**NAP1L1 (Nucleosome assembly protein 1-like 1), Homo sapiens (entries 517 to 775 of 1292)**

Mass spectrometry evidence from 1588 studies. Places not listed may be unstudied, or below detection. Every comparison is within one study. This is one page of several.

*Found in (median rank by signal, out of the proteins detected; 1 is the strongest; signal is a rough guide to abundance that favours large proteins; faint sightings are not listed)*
ovarian tumor [#880 of 7300 (3 studies, 650 to 1300)]
enteroids [#820 of 6300 (1 study)]
CHP-212 cells [#450 of 1900 (1 study)]
HSMM-C3 cells [#670 of 4100 (1 study)]
foreskin fibroblasts [#570 of 3000 (3 studies, 390 to 2500)]
RKO cells [#760 of 5200 (9 studies, middle half 280 to 900)]
LGG275 astrocytoma cells [#770 of 5300 (1 study)]
LNCaP AI cells [#870 of 6700 (1 study)]
retina [#680 of 4100 (2 studies, 270 to 1100)]
cancer-associated fibroblasts [#870 of 6700 (2 studies, 680 to 1100)]
iPSC-derived astrocytes (Homo sapiens with JC polyomavirus) [#920 of 7600 (1 study)]
naive T cells [#790 of 5400 (1 study)]
naive B cells [#620 of 3300 (2 studies, 360 to 880)]
OE19 cells [#620 of 3200 (1 study)]
HFFF-TERT fibroblasts (Homo sapiens with Human betaherpesvirus 5) [#900 of 7000 (2 studies, 800 to 1000)]
luminal progenitor cells [#830 of 5800 (1 study)]
intermediate monocytes [#700 of 4100 (1 study)]
HPAF-II cells [#560 of 2700 (3 studies, 480 to 1200)]
A549 cells (Homo sapiens with Human adenovirus C serotype 5) [#820 of 5600 (1 study)]
induced neurons [#830 of 5900 (5 studies, 740 to 2600)]
upper respiratory tract swabs (Homo sapiens with Severe acute respiratory syndrome coronavirus 2) [#380 of 1200 (1 study)]
LNCaP-abl cells [#470 of 1900 (1 study)]
white blood cells [#500 of 2100 (2 studies, 250 to 750)]
head and neck squamous cell carcinoma tumor [#1100 of 9200 (1 study)]
neuroblastoma cells [#440 of 1600 (3 studies, 190 to 520)]
limbal epithelial stem cells [#710 of 4100 (1 study)]
bladder cancer cell lines [#780 of 4900 (1 study)]
bile duct [#760 of 4600 (1 study)]
peripheral blood mononuclear cells [#860 of 5900 (5 studies, 300 to 1200)]
meibomian gland carcinoma cells [#680 of 3800 (1 study)]
SiHa cells [#430 of 1400 (1 study)]
ventricular zone [#580 of 2600 (1 study)]
Capan-2 cells [#560 of 2400 (3 studies, 450 to 1700)]
iPSC-derived skeletal muscle cells [#390 of 1200 (1 study)]
valve interstitial cells [#1000 of 7600 (1 study)]
endometrial stromal cells [#410 of 1300 (1 study)]
colorectal tumor [#820 of 5100 (4 studies, 640 to 1000)]
occipital cortex [#720 of 3800 (1 study)]
iPSC-derived neuronal cells [#1000 of 7600 (1 study)]
SK-MEL-28 cells [#970 of 7000 (2 studies, 650 to 1300)]
hematopoietic stem cells [#690 of 3500 (1 study)]
stem cell-derived cerebral organoids [#880 of 5600 (1 study)]
SNU-C5 cells [#1100 of 8000 (1 study)]
SNU-C5 cells (Homo sapiens with Escherichia coli) [#1100 of 9100 (1 study)]
SCC13 cells [#780 of 4400 (1 study)]
anterior lens capsule [#870 of 5500 (1 study)]
reticulocytes [#400 of 1200 (1 study)]
dentate gyrus [#830 of 4900 (1 study)]
VM-Cub-1 cells [#580 of 2400 (1 study)]
stem cell-derived islets [#820 of 4700 (1 study)]
anus [#610 of 2600 (1 study)]
imBMEP-A cells [#720 of 3500 (1 study)]
NB1 cells [#1100 of 8300 (2 studies, 230 to 2000)]
Tig120 fibroblasts [#720 of 3500 (1 study)]
mesenchymal stem cells [#850 of 4800 (4 studies, 500 to 2700)]
osteoblasts [#1000 of 7100 (1 study)]
endometrium [#780 of 4000 (1 study)]
iPSC-derived microglia [#860 of 4800 (4 studies, 280 to 1200)]
pericytes (Homo sapiens with Severe acute respiratory syndrome coronavirus 2) [#1000 of 6500 (1 study)]
medial ganglionic eminence [#340 of 760 (1 study)]
peripheral blood AML blasts [#930 of 5500 (1 study)]
Calu-3 cells [#1100 of 7400 (2 studies, 420 to 1800)]
hippocampal graft (Homo sapiens with Mus musculus) [#1100 of 7600 (1 study)]
dorsal subventricular zone [#360 of 770 (1 study)]
epiretinal membrane [#430 of 1200 (1 study)]
parietal cortex [#780 of 3700 (1 study)]
left atrium [#930 of 5300 (1 study)]
liver sinusoidal endothelial cells [#1100 of 6800 (1 study)]
hepatic stellate cells [#1000 of 6400 (1 study)]
MDA-MB-468 cells [#960 of 5600 (5 studies, 340 to 1100)]
Huh7 cells (Homo sapiens with SARS coronavirus) [#1000 of 6500 (1 study)]
neuroepithelial stem cells [#740 of 3200 (1 study)]
RD cells (Homo sapiens with Enterovirus A71) [#660 of 2600 (1 study)]
brown adipocytes [#720 of 3100 (1 study)]
air-liquid interface bronchial epithelial cultures (Homo sapiens with Rhinovirus C) [#570 of 1900 (1 study)]
astrocytes (Homo sapiens with Severe acute respiratory syndrome coronavirus 2) [#970 of 5600 (1 study)]
acute myeloid leukemia cells [#860 of 4300 (1 study)]
SF188 cells [#690 of 2800 (1 study)]
medulloblastoma [#1100 of 7700 (2 studies, 360 to 1900)]
NCI-H292 cells [#590 of 2000 (1 study)]
temporal lobe [#810 of 3800 (1 study)]
breast tumor [#850 of 4100 (7 studies, 360 to 2200)]
ovarian clear cell carcinoma cells [#1000 of 6100 (1 study)]
follicular fluid [#410 of 980 (1 study)]
outer foreskin [#320 of 600 (1 study)]
lung tumor [#910 of 4700 (5 studies, 510 to 1200)]
MEG-01 cells [#1100 of 7300 (2 studies, 420 to 1800)]
pancreatic ductal adenocarcinoma cells [#510 of 1400 (1 study)]
right atrial appendage [#840 of 3900 (1 study)]
pericytes (Homo sapiens with Human immunodeficiency virus 1 with Severe acute respiratory syndrome coronavirus 2) [#1100 of 6500 (1 study)]
HFFF2 cells [#1100 of 6700 (1 study)]
inner foreskin [#320 of 580 (1 study)]
Burkitt lymphoma tumor [#940 of 4900 (1 study)]
red blood cells [#380 of 800 (4 studies, 300 to 400)]
adipose tissue mast cells [#740 of 3000 (1 study)]
SiHa cells (Homo sapiens with Human papillomavirus type 16) [#860 of 3900 (1 study)]
midbrain organoids [#910 of 4400 (2 studies, 320 to 1500)]
placenta [#620 of 2000 (2 studies, 500 to 730)]
CFPAC-1 cells [#650 of 2200 (2 studies, 620 to 670)]
AML cells [#1100 of 5800 (4 studies, 440 to 1400)]
substantia nigra [#970 of 4800 (3 studies, 830 to 1500)]
U1 cells (Homo sapiens with Human immunodeficiency virus 1) [#1100 of 6400 (1 study)]
Hs 578T cells [#1000 of 5600 (2 studies, 550 to 1500)]
NUGC cells [#660 of 2200 (1 study)]
peripheral blood leukocytes [#890 of 4100 (1 study)]
HepaRG cells [#660 of 2200 (3 studies, 610 to 1100)]
chronic lymphocytic leukemia cells [#870 of 3800 (3 studies, 410 to 990)]
coronary artery [#420 of 880 (1 study)]
mitral valve [#770 of 3000 (1 study)]
HD-MB03 cells [#930 of 4300 (2 studies, 290 to 1600)]
LX-2 cells [#1200 of 7300 (2 studies, 130 to 2300)]
OKF6/TERT1 cells [#910 of 4100 (1 study)]
bone marrow stromal cells [#760 of 2800 (2 studies, 440 to 1100)]
BPH1 cells [#570 of 1600 (1 study)]
NCH82 cells [#730 of 2600 (1 study)]
dental pulp [#420 of 870 (1 study)]
CD8+ T cells [#700 of 2400 (4 studies, 200 to 850)]
organotypic epidermis [#1200 of 6700 (1 study)]
colon organoids [#830 of 3300 (3 studies, 720 to 1200)]
HEK293T cells (Homo sapiens with Human immunodeficiency virus 1) [#410 of 800 (1 study)]
HFFF2 cells (Homo sapiens with Human betaherpesvirus 5) [#1200 of 6800 (1 study)]
leukocytes [#430 of 880 (1 study)]
RERF-LC-KJ cells [#830 of 3300 (1 study)]
right ventricle myocardium [#750 of 2600 (1 study)]
left ventricle [#1000 of 5000 (3 studies, 970 to 1200)]
iPSC-derived cardioids [#1000 of 4600 (1 study)]
pancreatic ductal adenocarcinoma xenograft (Homo sapiens with Mus musculus) [#790 of 2800 (1 study)]
ReN-derived astrocytes [#720 of 2300 (1 study)]
urinary bladder [#830 of 3100 (2 studies, 820 to 840)]
MCF7 and T47D cells [#1300 of 7400 (1 study)]
lateral ganglionic eminence [#420 of 770 (1 study)]
WI-38 cells [#760 of 2500 (1 study)]
skin mast cells [#820 of 2900 (1 study)]
astrocytes (Homo sapiens with Human immunodeficiency virus 1 with Severe acute respiratory syndrome coronavirus 2) [#1100 of 5600 (1 study)]
frontal cortex [#900 of 3500 (6 studies, 630 to 1500)]
nasal epithelium ALI culture [#990 of 4300 (1 study)]
Huh7 cells (Homo sapiens with MERS coronavirus) [#1300 of 6900 (1 study)]
monocyte-derived dendritic cells [#700 of 2100 (1 study)]
SW480 and SW620 cells [#920 of 3700 (1 study)]
H292 cells [#630 of 1700 (1 study)]
epidermis of skin equivalent [#930 of 3700 (1 study)]
K029A cells [#1200 of 6600 (1 study)]
melanoma tumor [#800 of 2700 (1 study)]
gingival crevicular fluid (Homo sapiens with microbial community) [#770 of 2500 (1 study)]
cancer cell lines [#1300 of 6900 (2 studies, 340 to 2300)]
melanoma [#1300 of 7300 (3 studies, 460 to 1900)]
HFE145 cells [#770 of 2400 (1 study)]
bronchial epithelial cells (Homo sapiens with Severe acute respiratory syndrome coronavirus 2) [#1200 of 5400 (1 study)]
MFM223 and MDA-MB-231 cells [#1300 of 6900 (1 study)]
sonicate fluid [#830 of 2700 (1 study)]
bronchial epithelial cells (Homo sapiens with Severe acute respiratory syndrome-related coronavirus) [#1200 of 5400 (1 study)]
cartilage chondrocytes [#880 of 3100 (1 study)]
cerebellum [#910 of 3300 (3 studies, 840 to 1400)]
D283 Med cells [#1600 of 9600 (1 study)]
HBLAK cells [#780 of 2400 (1 study)]
pancreatic tumor [#1100 of 5100 (4 studies, 1000 to 1300)]
Hep3B2.1-7 cells [#1300 of 6600 (1 study)]
UPMM3 cells [#920 of 3200 (1 study)]
amygdala [#670 of 1700 (1 study)]
esophageal epithelium [#810 of 2500 (1 study)]
B cells [#870 of 2900 (3 studies, 780 to 3100)]
craniopharyngioma [#980 of 3600 (1 study)]
ovary [#980 of 3600 (2 studies, 930 to 1000)]
brain [#1100 of 4500 (4 studies, 730 to 1700)]
nasal epithelium ALI culture (Homo sapiens with Severe acute respiratory syndrome coronavirus 2) [#1100 of 4300 (1 study)]
lung adenocarcinoma cells [#1400 of 7100 (2 studies, 1000 to 1700)]
thyroid [#770 of 2200 (1 study)]
hepatocyte-like cells [#950 of 3300 (1 study)]
low-grade serous ovarian cancer cells [#960 of 3400 (1 study)]
breast [#1100 of 4200 (4 studies, 930 to 1600)]
NCI-H929 cells [#1500 of 8500 (1 study)]
subcutaneous adipose tissue [#930 of 3100 (4 studies, 670 to 1300)]
SCC-25 cells [#960 of 3300 (1 study)]
macrophages [#1000 of 3600 (2 studies, 660 to 1400)]
vertebra [#1300 of 5700 (1 study)]
bone marrow [#1100 of 3800 (2 studies, 580 to 1500)]
oocytes [#750 of 1900 (1 study)]
intervertebral disc [#640 of 1400 (1 study)]
brainstem [#1100 of 4000 (1 study)]
premotor cortex [#1100 of 3700 (1 study)]
pancreatic tumor stroma [#760 of 1900 (1 study)]
induced hepatocytes [#1300 of 5900 (1 study)]
epidermis [#800 of 2100 (4 studies, 340 to 1100)]
lymph node [#790 of 2000 (1 study)]
stratum corneum [#1000 of 3500 (1 study)]
infrarenal aorta [#850 of 2300 (1 study)]
iPSC-derived macrophages [#1200 of 4500 (4 studies, 430 to 1900)]
cultured adipocytes [#1400 of 6000 (1 study)]
meningioma [#820 of 2100 (1 study)]
bone marrow plasma cells [#1100 of 3900 (1 study)]
TEX cells [#1500 of 6800 (1 study)]
prefrontal cortex [#1300 of 5000 (2 studies, 850 to 1700)]
retinal pigment epithelium [#1500 of 7100 (1 study)]
dermal interstitial fluid [#640 of 1300 (1 study)]
monocytes [#980 of 2900 (4 studies, 610 to 1800)]
HCA2 fibroblasts [#800 of 2000 (1 study)]
CD4+CCR6+ T cells [#1300 of 5000 (1 study)]
blood plasma [#610 of 1100 (2 studies, 550 to 670)]
bone marrow leukemic blasts [#860 of 2200 (1 study)]
right atrium [#1300 of 5200 (2 studies, 860 to 1800)]
skin tumor [#1500 of 6500 (1 study)]
cerebellar white matter [#550 of 890 (1 study)]
white matter [#830 of 2000 (6 studies, 200 to 2000)]
3D intestinal model [#610 of 1100 (1 study)]
lung [#1100 of 3400 (9 studies, middle half 780 to 1500)]
intestinal organoid monolayers (Homo sapiens with microbial community) [#1500 of 6300 (1 study)]
femoral artery [#1100 of 3600 (1 study)]
MKN45 cells [#920 of 2400 (1 study)]
tear fluid [#1000 of 3000 (5 studies, 330 to 1100)]
HaCaT cells (Homo sapiens with Human alphaherpesvirus 1) [#1400 of 5800 (1 study)]
pericytes [#1500 of 6500 (1 study)]
prostate [#950 of 2500 (3 studies, 470 to 2300)]
skin [#1100 of 3400 (10 studies, middle half 800 to 1300)]
pheochromocytoma cells [#1100 of 3600 (1 study)]
embryoid bodies [#1600 of 7200 (1 study)]
exocrine pancreas [#1500 of 5800 (2 studies, 1300 to 1600)]
umbilical cord blood [#890 of 2200 (1 study)]
T2 cells [#1300 of 4700 (1 study)]
heart left ventricle [#1100 of 3100 (5 studies, 730 to 1700)]
cerebellar cortex [#540 of 790 (1 study)]
KM12 cells [#1400 of 5500 (2 studies, 910 to 2000)]
CD34+ hematopoietic stem/progenitor cells [#1600 of 7000 (1 study)]
bronchial epithelial cells [#1300 of 4600 (2 studies, 1100 to 1600)]
striatum [#570 of 840 (1 study)]
thoracic aorta [#1600 of 6800 (1 study)]
kidney tubulointerstitium [#1600 of 6800 (1 study)]
sperm [#1400 of 5000 (5 studies, 1200 to 1600)]
AML blasts [#1500 of 5800 (2 studies, 650 to 2400)]
left atrial appendage [#940 of 2200 (1 study)]
podocytes [#1000 of 2700 (2 studies, 260 to 1800)]
hESC-derived organoids [#1700 of 7200 (1 study)]
mammary xenograft tumor (Homo sapiens with Mus musculus) [#1800 of 8100 (1 study)]
NCM460 cells [#760 of 1300 (1 study)]
cerebral cortex [#1400 of 4600 (6 studies, 520 to 2500)]
placental villi (Homo sapiens with Zika virus) [#1200 of 3200 (1 study)]
duodenum [#800 of 1500 (1 study)]
pancreatic tumor epithelium [#1200 of 3200 (1 study)]
transplanted colon organoids [#1400 of 4700 (1 study)]
BT-20 cells [#1600 of 6000 (2 studies, 590 to 2700)]
olfactory bulb [#1200 of 3000 (2 studies, 740 to 1600)]
entorhinal cortex [#1500 of 4800 (1 study)]
interventricular septum [#1600 of 5400 (1 study)]
intracellular in epithelial cells (Pseudomonas aeruginosa with Homo sapiens) [#1400 of 4200 (1 study)]
UPMM2 cells [#1200 of 3000 (1 study)]
medulloblastoma tumor [#2000 of 8300 (1 study)]
intervertebral disc (Homo sapiens with Mycobacterium tuberculosis) [#800 of 1400 (1 study)]
colon mucosa [#1300 of 3700 (4 studies, 1300 to 2000)]
placental villi [#1200 of 3200 (1 study)]
dermis [#1100 of 2500 (2 studies, 960 to 1200)]
monocytes (Homo sapiens with Zika virus) [#1200 of 2800 (1 study)]
spleen [#1200 of 3200 (1 study)]
differentiated SH-SY5Y cells [#800 of 1300 (1 study)]
CD4+ CAR-T cells [#1600 of 5100 (1 study)]
heart [#1200 of 2800 (5 studies, 700 to 2000)]
colon [#1500 of 4300 (6 studies, 910 to 2500)]
colon goblet cells [#1800 of 6800 (1 study)]
thyroid gland [#1400 of 4100 (2 studies, 980 to 1900)]
pancreatic islets [#1500 of 4700 (3 studies, 1200 to 1800)]
left ventricle myocardium [#1200 of 2700 (2 studies, 690 to 1700)]